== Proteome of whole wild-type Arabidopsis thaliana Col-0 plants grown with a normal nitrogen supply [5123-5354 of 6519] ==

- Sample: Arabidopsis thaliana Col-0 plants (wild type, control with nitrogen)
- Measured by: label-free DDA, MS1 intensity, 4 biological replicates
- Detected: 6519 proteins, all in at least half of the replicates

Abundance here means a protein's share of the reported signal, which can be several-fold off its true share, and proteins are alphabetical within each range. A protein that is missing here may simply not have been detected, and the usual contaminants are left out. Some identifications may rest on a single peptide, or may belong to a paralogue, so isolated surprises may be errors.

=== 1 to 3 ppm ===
{"gene_name": "AAAS", "name": "Aladin"}
{"gene_name": "AAPT2", "name": "Choline/ethanolaminephosphotransferase 2"}
{"gene_name": "ABCC2", "name": "ABC transporter C family member 2"}
{"gene_name": "ACA4", "name": "Calcium-transporting ATPase 4, plasma membrane-type"}
{"gene_name": "ACBP3", "name": "Acyl-CoA-binding domain-containing protein 3"}
{"gene_name": "ACD11", "name": "Accelerated cell death 11"}
{"gene_name": "AGD8", "name": "Probable ADP-ribosylation factor GTPase-activating protein AGD8"}
{"gene_name": "AHL19", "name": "AT-hook motif nuclear-localized protein 19"}
{"gene_name": "ALT3", "name": "Acyl-acyl carrier protein thioesterase ATL3, chloroplastic"}
{"gene_name": "APL3", "name": "Glucose-1-phosphate adenylyltransferase large subunit 3, chloroplastic"}
{"gene_name": "ARID3", "name": "AT-rich interactive domain-containing protein 3"}
{"gene_name": "ASK18", "name": "SKP1-like protein 18"}
{"gene_name": "At1g01730", "name": "T1N6.14 protein"}
{"gene_name": "At1g02360", "name": "Glycoside hydrolase family 19 catalytic domain-containing protein"}
{"gene_name": "At1g06640", "name": "1-aminocyclopropane-1-carboxylate oxidase homolog 2"}
{"gene_name": "At1g12930", "name": "Exportin-1/Importin-beta-like domain-containing protein"}
{"gene_name": "At1g15060", "name": "Alpha/beta hydrolase family protein"}
{"gene_name": "At1g18440", "name": "Peptidyl-tRNA hydrolase, chloroplastic"}
{"gene_name": "At1g19000", "name": "(thale cress) hypothetical protein"}
{"gene_name": "At1g20410", "name": "tRNA pseudouridine(55) synthase"}
{"gene_name": "At1g23460", "name": "endo-polygalacturonase"}
{"gene_name": "At1g27190", "name": "Probable inactive receptor kinase At1g27190"}
{"gene_name": "AT1G56200.1", "name": "glucose sensitive mutant 3, embryo defective 1303"}
{"gene_name": "At1g58450", "name": "tetratricopeptide repeat 6"}
{"gene_name": "At1g60730", "name": "Probable aldo-keto reductase 5"}
{"gene_name": "AT1G61990.2", "name": ""}
{"gene_name": "AT1G67630.1", "name": "DNA polymerase alpha 2, EMBRYO DEFECTIVE 2814"}
{"gene_name": "At1g68650", "name": "GDT1-like protein 5"}
{"gene_name": "At1g70190", "name": "F20P5.9 protein"}
{"gene_name": "At1g71170", "name": "Probable 3-hydroxyisobutyrate dehydrogenase-like 2, mitochondrial"}
{"gene_name": "At1g80180", "name": "MAPK kinase substrate protein At1g80180"}
{"gene_name": "At2g02570", "name": "Splicing Factor 30"}
{"gene_name": "At2g03780", "name": "At2g03780"}
{"gene_name": "At2g04650", "name": "KONJAC 2"}
{"gene_name": "At2g12400", "name": "Uncharacterized protein At2g12400"}
{"gene_name": "At2g14390", "name": "Uncharacterized protein At2g14390"}
{"gene_name": "At2g16790", "name": "Gluconokinase"}
{"gene_name": "At2g18400", "name": "Putative ribosomal protein L6"}
{"gene_name": "At2g20440", "name": "Ypt/Rab-GAP domain of gyp1p superfamily protein"}
{"gene_name": "At2g30320", "name": "Putative tRNA pseudouridine synthase"}
{"gene_name": "At2g31740", "name": "S-adenosyl-L-methionine-dependent methyltransferases superfamily protein"}
{"gene_name": "At2g33585", "name": "Subtilisin-like protease"}
{"gene_name": "At2g39270", "name": "Probable adenylate kinase 6, chloroplastic"}
{"gene_name": "At2g39725", "name": "(thale cress) hypothetical protein"}
{"gene_name": "At2g41600", "name": "Mitochondrial glycoprotein family protein"}
{"gene_name": "AT2G45510.1", "name": "cytochrome P450, family 704, subfamily A, polypeptide 2"}
{"gene_name": "At2g46000", "name": "At2g46000"}
{"gene_name": "AT3G01740.1", "name": ""}
{"gene_name": "At3g02060", "name": "ATP-dependent DNA helicase At3g02060, chloroplastic"}
{"gene_name": "At3g05810", "name": "Small ribosomal subunit protein mS41 SAM domain-containing protein"}
{"gene_name": "At3g06950", "name": "tRNA pseudouridine synthase"}
{"gene_name": "AT3G08600.1", "name": ""}
{"gene_name": "At3g08840", "name": "D-alanine-D-alanine ligase family"}
{"gene_name": "AT3G11450.1", "name": "ZUOTIN-RELATED FACTOR 1a, gonidialess A/Zuotin related factor A1"}
{"gene_name": "AT3G11950.3", "name": ""}
{"gene_name": "At3g22220", "name": "HAT transposon superfamily"}
{"gene_name": "At3g22421", "name": "Putative F-box protein At3g22421"}
{"gene_name": "At3g23510", "name": "Amine oxidase domain-containing protein"}
{"gene_name": "At3g24080", "name": "KRR1 family protein"}
{"gene_name": "At3g47910", "name": "USP domain-containing protein"}
{"gene_name": "At3g48250", "name": "Pentatricopeptide repeat-containing protein At3g48250, chloroplastic"}
{"gene_name": "AT3G54200.1", "name": ""}
{"gene_name": "At3g56120", "name": "tRNA (guanine(37)-N(1))-methyltransferase 1"}
{"gene_name": "AT3G56990.1", "name": "embryo sac development arrest 7"}
{"gene_name": "At3g59630", "name": "2-(3-amino-3-carboxypropyl)histidine synthase subunit 2"}
{"gene_name": "At4g01560", "name": "maternal effect embryo arrest 49"}
{"gene_name": "At4g01650", "name": "Polyketide cyclase / dehydrase and lipid transport protein"}
{"gene_name": "AT4G12290.1", "name": "Copper Amine Oxidase"}
{"gene_name": "AT4G16330.2", "name": ""}
{"gene_name": "At4g20720", "name": "GD3B"}
{"gene_name": "At4g23500", "name": "Polygalacturonase Clade F 12"}
{"gene_name": "At4g23510", "name": "Disease resistance protein (TIR-NBS-LRR class) family"}
{"gene_name": "At4g23540", "name": "ARM repeat superfamily protein"}
{"gene_name": "AT4G23820.1", "name": ""}
{"gene_name": "At4g25680", "name": "PPPDE domain-containing protein"}
{"gene_name": "At4g27720.1", "name": "Molybdate-anion transporter"}
{"gene_name": "At4g28300", "name": "Formin-like protein (DUF1421)"}
{"gene_name": "At4g30825", "name": "Pentatricopeptide repeat-containing protein At4g30825, chloroplastic"}
{"gene_name": "At4g31170", "name": "RAF-like MAPKKK 28"}
{"gene_name": "At4g33110", "name": "S-adenosyl-L-methionine-dependent methyltransferases superfamily protein"}
{"gene_name": "At4g33480", "name": "At4g33480"}
{"gene_name": "AT4G36420.1", "name": ""}
{"gene_name": "At5g02590", "name": "Tetratricopeptide repeat (TPR)-like superfamily protein"}
{"gene_name": "At5g06220", "name": "Uncharacterized protein At5g06220"}
{"gene_name": "At5g10770", "name": "Aspartyl protease family protein At5g10770"}
{"gene_name": "At5g14120", "name": "(thale cress) hypothetical protein"}
{"gene_name": "At5g14600", "name": "tRNA methyltransferase 61"}
{"gene_name": "At5g15390", "name": "tRNA/rRNA methyltransferase (SpoU) family protein"}
{"gene_name": "At5g16010", "name": "3-oxo-5-alpha-steroid 4-dehydrogenase family protein"}
{"gene_name": "At5g19750", "name": "Peroxisomal membrane 22 kDa (Mpv17/PMP22) family protein"}
{"gene_name": "At5g22840", "name": "non-specific serine/threonine protein kinase"}
{"gene_name": "AT5G23200.1", "name": ""}
{"gene_name": "At5g24060", "name": "Pentatricopeptide repeat (PPR) superfamily protein"}
{"gene_name": "AT5G25780.1", "name": "eukaryotic translation initiation factor 3B-2, EUKARYOTIC TRANSLATION INITIATION FACTOR 3B"}
{"gene_name": "At5g42765", "name": "Uncharacterized protein"}
{"gene_name": "At5g44390", "name": "Berberine bridge enzyme-like 25"}
{"gene_name": "At5g45920", "name": "GDSL esterase/lipase At5g45920"}
{"gene_name": "AT5G46190.2", "name": ""}
{"gene_name": "At5g49900", "name": "Non-lysosomal glucosylceramidase"}
{"gene_name": "At5g55860", "name": "WEB family protein At5g55860"}
{"gene_name": "At5g56900", "name": "Zinc finger CCCH domain-containing protein 64"}
{"gene_name": "At5g65250", "name": "Transmembrane protein"}
{"gene_name": "AT5G65530.1", "name": "Arabidopsis receptor-like cytoplasmic kinase AtRLCK VI_A3"}
{"gene_name": "At5g65960", "name": "Uncharacterized protein"}
{"gene_name": "ATJ15", "name": "Chaperone protein dnaJ 15"}
{"gene_name": "AXR4", "name": "Protein AUXIN RESPONSE 4"}
{"gene_name": "BETAC-AD", "name": "Beta-adaptin-like protein C"}
{"gene_name": "BGLU10", "name": "Beta-glucosidase 10"}
{"gene_name": "CASP", "name": "Protein CASP"}
{"gene_name": "CHLG", "name": "Chlorophyll synthase, chloroplastic"}
{"gene_name": "CHR11", "name": "ISWI chromatin-remodeling complex ATPase CHR11"}
{"gene_name": "COG7", "name": "Conserved oligomeric Golgi complex subunit 7"}
{"gene_name": "COV1", "name": "Protein CONTINUOUS VASCULAR RING 1"}
{"gene_name": "COX1", "name": "Cytochrome c oxidase subunit 1"}
{"gene_name": "CRWN4", "name": "Protein CROWDED NUCLEI 4"}
{"gene_name": "CSY5", "name": "Citrate synthase 5, mitochondrial"}
{"gene_name": "CYP705A12", "name": "Cytochrome P450 705A12"}
{"gene_name": "CYP79F1", "name": "Dihomomethionine N-hydroxylase"}
{"gene_name": "DBR4", "name": "Double-stranded RNA-binding protein 4"}
{"gene_name": "DOT4", "name": "Pentatricopeptide repeat-containing protein DOT4, chloroplastic"}
{"gene_name": "DYW7", "name": "Pentatricopeptide repeat-containing protein At1g19720"}
{"gene_name": "EBP2", "name": "Probable rRNA-processing protein EBP2 homolog"}
{"gene_name": "ECT1", "name": "YTH domain-containing protein ECT1"}
{"gene_name": "EFL2", "name": "Protein ELF4-LIKE 2"}
{"gene_name": "ELF5A-1", "name": "Eukaryotic translation initiation factor 5A-1"}
{"gene_name": "ENP1", "name": "Bystin"}
{"gene_name": "ERD6", "name": "Sugar transporter ERD6"}
{"gene_name": "ETG1", "name": "Mini-chromosome maintenance complex-binding protein"}
{"gene_name": "FLA15", "name": "Fasciclin-like arabinogalactan protein 15"}
{"gene_name": "FLAP1", "name": "FLUCTUATING-LIGHT-ACCLIMATION protein 1, chloroplastic"}
{"gene_name": "FPA", "name": "Flowering time control protein FPA"}
{"gene_name": "GC1", "name": "Epimerase family protein SDR39U1 homolog, chloroplastic"}
{"gene_name": "GGT1", "name": "Glutathione hydrolase 1"}
{"gene_name": "GNAT7", "name": "GCN5-related N-acetyltransferase 7, chloroplastic"}
{"gene_name": "HOS15", "name": "WD40 repeat-containing protein HOS15"}
{"gene_name": "HSFA1A", "name": "Heat stress transcription factor A-1a"}
{"gene_name": "ILK1", "name": "Integrin-linked protein kinase 1"}
{"gene_name": "IYO", "name": "Transcriptional elongation regulator MINIYO"}
{"gene_name": "KPHMT1", "name": "3-methyl-2-oxobutanoate hydroxymethyltransferase 1, mitochondrial"}
{"gene_name": "KU80", "name": "ATP-dependent DNA helicase 2 subunit KU80"}
{"gene_name": "LHCB4.3", "name": "Chlorophyll a-b binding protein CP29.3, chloroplastic"}
{"gene_name": "LIP2P", "name": "Octanoyltransferase LIP2p, chloroplastic"}
{"gene_name": "LPAT1", "name": "1-acyl-sn-glycerol-3-phosphate acyltransferase LPAT1, chloroplastic"}
{"gene_name": "LPE1", "name": "Protein LOW PHOTOSYNTHETIC EFFICIENCY 1, chloroplastic"}
{"gene_name": "LPEAT1", "name": "Lysophospholipid acyltransferase LPEAT1"}
{"gene_name": "MDN1", "name": "Midasin"}
{"gene_name": "ML5", "name": "Protein MEI2-like 5"}
{"gene_name": "MPK15", "name": "Mitogen-activated protein kinase 15"}
{"gene_name": "MYOB6", "name": "Probable myosin-binding protein 6"}
{"gene_name": "NADK2", "name": "NAD kinase 2, chloroplastic"}
{"gene_name": "NGA2", "name": "B3 domain-containing transcription factor NGA2"}
{"gene_name": "NHL1", "name": "NDR1/HIN1-like protein 1"}
{"gene_name": "NIC1", "name": "Nicotinamidase 1"}
{"gene_name": "NIT2", "name": "Nitrilase 2"}
{"gene_name": "NOC3", "name": "Nucleolar complex-associated protein 3"}
{"gene_name": "NTMC2T6.1", "name": "C2 domain-containing protein At1g53590"}
{"gene_name": "NUP155", "name": "Nuclear pore complex protein NUP155"}
{"gene_name": "NUP85", "name": "Nuclear pore complex protein NUP85"}
{"gene_name": "OEP21A", "name": "Outer envelope pore protein 21A, chloroplastic"}
{"gene_name": "OSCA1.5", "name": "Hyperosmolality-gated Ca2+ permeable channel 1.5"}
{"gene_name": "OSCA1.8", "name": "Hyperosmolality-gated Ca2+ permeable channel 1.8"}
{"gene_name": "PAE7", "name": "Pectin acetylesterase 7"}
{"gene_name": "PAP27", "name": "Probable inactive purple acid phosphatase 27"}
{"gene_name": "PAT04", "name": "Probable protein S-acyltransferase 4"}
{"gene_name": "PATROL1", "name": "Protein unc-13 homolog"}
{"gene_name": "PCMP-A3", "name": "Pentatricopeptide repeat-containing protein At1g71460, chloroplastic"}
{"gene_name": "PCO3", "name": "Plant cysteine oxidase 3"}
{"gene_name": "PCR2", "name": "Protein PLANT CADMIUM RESISTANCE 2"}
{"gene_name": "PDF2.3", "name": "Defensin-like protein 1"}
{"gene_name": "PDP3", "name": "PWWP domain-containing protein 3"}
{"gene_name": "PER27", "name": "Peroxidase 27"}
{"gene_name": "PFC1", "name": "Ribosomal RNA small subunit methyltransferase, chloroplastic"}
{"gene_name": "PFK2", "name": "ATP-dependent 6-phosphofructokinase 2"}
{"gene_name": "PIF1", "name": "Transcription factor PIF1"}
{"gene_name": "PILS6", "name": "Protein PIN-LIKES 6"}
{"gene_name": "PNSB2", "name": "Photosynthetic NDH subunit of subcomplex B 2, chloroplastic"}
{"gene_name": "POT3", "name": "Potassium transporter 3"}
{"gene_name": "PP2A3", "name": "Serine/threonine-protein phosphatase PP2A-3 catalytic subunit"}
{"gene_name": "PPAN", "name": "Peter Pan-like protein"}
{"gene_name": "PPH1", "name": "Protein phosphatase 2C 57"}
{"gene_name": "PRA1E", "name": "PRA1 family protein E"}
{"gene_name": "PRMT16", "name": "Protein arginine N-methyltransferase 1.6"}
{"gene_name": "PRS2", "name": "Ribose-phosphate pyrophosphokinase 2, chloroplastic"}
{"gene_name": "PUR3", "name": "Phosphoribosylglycinamide formyltransferase, chloroplastic"}
{"gene_name": "PWP2", "name": "Periodic tryptophan protein 2"}
{"gene_name": "RABD2C", "name": "Ras-related protein RABD2c"}
{"gene_name": "RBL15", "name": "Rhomboid-like protein 15"}
{"gene_name": "REM1.4", "name": "Remorin 1.4"}
{"gene_name": "RH18", "name": "DEAD-box ATP-dependent RNA helicase 18"}
{"gene_name": "RH21", "name": "DEAD-box ATP-dependent RNA helicase 21"}
{"gene_name": "RH24", "name": "DEAD-box ATP-dependent RNA helicase 24"}
{"gene_name": "RH46", "name": "DEAD-box ATP-dependent RNA helicase 46"}
{"gene_name": "RLP4", "name": "Receptor-like protein 4"}
{"gene_name": "RPS4D", "name": "Small ribosomal subunit protein eS4x"}
{"gene_name": "RRP46", "name": "Exosome complex exonuclease RRP46 homolog"}
{"gene_name": "RSA1", "name": "Protein SHORT ROOT IN SALT MEDIUM 1"}
{"gene_name": "RTNLB8", "name": "Reticulon-like protein B8"}
{"gene_name": "SBT1.2", "name": "Subtilisin-like protease SBT1.2"}
{"gene_name": "SCPL12", "name": "Serine carboxypeptidase-like 12"}
{"gene_name": "SFH6", "name": "Phosphatidylinositol/phosphatidylcholine transfer protein SFH6"}
{"gene_name": "SKIP16", "name": "F-box protein SKIP16"}
{"gene_name": "SNAP33", "name": "SNAP25 homologous protein SNAP33"}
{"gene_name": "SP1L3", "name": "Protein SPIRAL1-like 3"}
{"gene_name": "SPI", "name": "Protein SPIRRIG"}
{"gene_name": "SQS1", "name": "Squalene synthase 1"}
{"gene_name": "SRF7", "name": "Protein STRUBBELIG-RECEPTOR FAMILY 7"}
{"gene_name": "SRK2G", "name": "Serine/threonine-protein kinase SRK2G"}
{"gene_name": "SSL9", "name": "Protein STRICTOSIDINE SYNTHASE-LIKE 9"}
{"gene_name": "STR10", "name": "Rhodanese-like domain-containing protein 10"}
{"gene_name": "STR4A", "name": "Rhodanese-like domain-containing protein 4A, chloroplastic"}
{"gene_name": "STY8", "name": "Serine/threonine-protein kinase STY8"}
{"gene_name": "SUVH9", "name": "Histone-lysine N-methyltransferase family member SUVH9"}
{"gene_name": "TAA1", "name": "L-tryptophan--pyruvate aminotransferase 1"}
{"gene_name": "TAAC", "name": "Thylakoid ADP,ATP carrier protein, chloroplastic"}
{"gene_name": "TFIIB1", "name": "Transcription initiation factor IIB-1"}
{"gene_name": "TGA2", "name": "Transcription factor TGA2"}
{"gene_name": "TOPP4", "name": "Serine/threonine-protein phosphatase PP1 isozyme 4"}
{"gene_name": "TPS10", "name": "Probable alpha,alpha-trehalose-phosphate synthase [UDP-forming] 10"}
{"gene_name": "TRX9", "name": "Thioredoxin H9"}
{"gene_name": "UGE2", "name": "UDP-glucose 4-epimerase 2"}
{"gene_name": "UGE3", "name": "Bifunctional UDP-glucose 4-epimerase and UDP-xylose 4-epimerase 3"}
{"gene_name": "UGT71C3", "name": "UDP-glycosyltransferase 71C3"}
{"gene_name": "UGT80A2", "name": "Sterol 3-beta-glucosyltransferase UGT80A2"}
{"gene_name": "VAD1", "name": "Protein VASCULAR ASSOCIATED DEATH 1, chloroplastic"}
{"gene_name": "VCL1", "name": "Protein VACUOLELESS1"}
{"gene_name": "VIP6", "name": "Protein CTR9 homolog"}
{"gene_name": "WAV2", "name": "Alpha/beta hydrolase domain-containing protein WAV2"}
{"gene_name": "WDL2", "name": "Protein WVD2-like 2"}
{"gene_name": "XTH25", "name": "Probable xyloglucan endotransglucosylase/hydrolase protein 25"}
{"gene_name": "XTH32", "name": "Probable xyloglucan endotransglucosylase/hydrolase protein 32"}
{"gene_name": "YAK1", "name": "Dual specificity protein kinase YAK1 homolog"}
{"gene_name": "ycf2-A", "name": "Protein Ycf2"}